Incenp (Inner centromere protein), Cricetulus griseus

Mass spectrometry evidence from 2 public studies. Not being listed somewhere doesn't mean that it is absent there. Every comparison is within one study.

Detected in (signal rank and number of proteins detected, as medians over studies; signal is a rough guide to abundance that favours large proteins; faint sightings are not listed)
  CHO-K1GS cells	no. 1100 of 4700 (1 study)
  CHO-K1 cells	no. 3000 of 5500 (1 study)

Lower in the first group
  non-antibody-producing CHO-K1GS cells grown in shake-flask culture; stationary phase (168 h) vs exponential growth phase (96 h): 1.8x (n=4)